Title: Feruloylputrescine

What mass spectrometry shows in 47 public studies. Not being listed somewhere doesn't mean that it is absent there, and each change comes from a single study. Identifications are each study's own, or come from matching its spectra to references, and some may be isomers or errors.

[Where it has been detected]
feces (Homo sapiens) [3 studies]
feces (Mus musculus) [3 studies]
fruit (Solanum lycopersicum) [3 studies]
fruit (Capsicum annuum) [2 studies]
leaf (Citrus sinensis) [2 studies]
fruit (Citrus sinensis) [2 studies]
beer (Hordeum vulgare) [2 studies]
cecal contents (Mus musculus) [2 studies]
stem (Solanum lycopersicum) [2 studies]
fruit (Solanum melongena) [2 studies]
feces (microbial community with Mus musculus) [2 studies]
plant tissue (Albizia julibrissin) [1 study]
fruit (Ananas comosus) [1 study]
plant tissue (Bassia scoparia) [1 study]
leaf (Brassica juncea) [1 study]
dried fruit (Capsicum annuum) [1 study]
flower (Capsicum annuum) [1 study]
leaf (Capsicum annuum) [1 study]
stem (Capsicum annuum) [1 study]
green chili pepper (Capsicum annuum) [1 study]
leaf (Citrus) [1 study]
fruit flesh (Citrus aurantiifolia) [1 study]
fruit peel (Citrus limon) [1 study]
fruit peel (Citrus paradisi) [1 study]
fruit (Citrus paradisi) [1 study]
budwood (Citrus sinensis) [1 study]
fruit juice (Citrus sinensis) [1 study]
orange (Citrus sinensis) [1 study]
fruit peel (Citrus sinensis) [1 study]
several tissues (Citrus trifoliata) [1 study]
fruit peel (Citrus x paradisi) [1 study]
fruit pulp (Citrus x sinensis) [1 study]
fruit peel (Citrus x sinensis) [1 study]
root (Colocasia esculenta) [1 study]
plant tissue (Coptis chinensis) [1 study]
plant tissue (Dioscorea bulbifera) [1 study]
plant tissue (Erythrina variegata) [1 study]
mixed tissues (Ficus carica) [1 study]
fruit (Ficus carica) [1 study]
beer (Hordeum vulgare with Saccharomyces cerevisiae) [1 study]
plant tissue (Lycium chinense) [1 study]
plant tissue (Manihot esculenta) [1 study]
duodenum content (Mus musculus) [1 study]
intestinal contents (Mus musculus) [1 study]
ileum (Mus musculus) [1 study]
jejunum (Mus musculus) [1 study]
cecal contents (Mus musculus with Clostridioides difficile) [1 study]
cecum (Mus musculus with Escherichia coli) [1 study]
cecum (Mus musculus) [1 study]
leaf (Nicotiana benthamiana) [1 study]
plant tissue (Ormosia hosiei) [1 study]
grain (Oryza sativa) [1 study]
seed (Oryza sativa) [1 study]
mixed tissues (Oryza sativa) [1 study]
fruit (Passiflora edulis) [1 study]
plant tissue (Perilla frutescens) [1 study]
plant tissue (Persicaria chinensis) [1 study]
plant tissue (Phyllostachys edulis) [1 study]
fruit (Physalis peruviana) [1 study]
fruit (Physalis pruinosa) [1 study]
plant tissue (Pinellia ternata) [1 study]
plant extract (Piper fimbriulatum) [1 study]
plant tissue (Portulaca oleracea) [1 study]
mixed tissues (Sagittaria trifolia) [1 study]
plant tissue (Selaginella moellendorffii) [1 study]
herbarium specimen (Solanum) [1 study]
herbarium specimen (Solanum asperum) [1 study]
herbarium specimen (Solanum cladotrichum) [1 study]
fruit core (Solanum lycopersicum) [1 study]
fruit endocarp (Solanum lycopersicum) [1 study]
leaf (Solanum lycopersicum) [1 study]
fruit locular tissue (Solanum lycopersicum) [1 study]
fruit mesocarp (Solanum lycopersicum) [1 study]
fruit placenta (Solanum lycopersicum) [1 study]
root (Solanum lycopersicum) [1 study]
seed (Solanum lycopersicum) [1 study]
seedling (Solanum lycopersicum) [1 study]
fruit skin (Solanum lycopersicum) [1 study]
tomato (Solanum lycopersicum) [1 study]
petiole (Solanum lycopersicum) [1 study]
edible part (Solanum lycopersicum) [1 study]
plant tissue (Solanum nigrum) [1 study]
herbarium specimen (Solanum pseudoquina) [1 study]
french fries (Solanum tuberosum) [1 study]
tuber skin (Solanum tuberosum with Colletotrichum coccodes) [1 study]
tuber (Solanum tuberosum) [1 study]
edible part (Solanum tuberosum) [1 study]
root (Sorghum bicolor) [1 study]
cranberry juice (Vaccinium macrocarpon) [1 study]
grape (Vitis vinifera) [1 study]
silage (Zea mays) [1 study]
young ear (Zea mays) [1 study]
plant tissue (Zea mays) [1 study]
corn (Zea mays) [1 study]
kernel (Zea mays) [1 study]
several tissues (Zea mays) [1 study]
edible part (Zea mays) [1 study]
vinegar (microbial community) [1 study]
hot pepper sauce (food fermentation metagenome) [1 study]
fig jam (food metagenome) [1 study]
fruit juice (food metagenome) [1 study]
Spanish rice (food metagenome) [1 study]
beverage (various beverage source organisms) [1 study]
food (various food source organisms) [1 study]

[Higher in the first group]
amoxicillin vs vehicle — luminal contents of the cecum of C57BL/6 mice — 7.6x (n=6)
amoxicillin vs vehicle — luminal contents of the colon of C57BL/6 mice — 7x (n=5)
amoxicillin vs vehicle — luminal contents of the distal small intestine of C57BL/6 mice — 13x (n=6)

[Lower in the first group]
30 h after C. difficile challenge vs before challenge — cecal content of cefoperazone-treated adult C57BL/6 mice — 2.2x (n=7)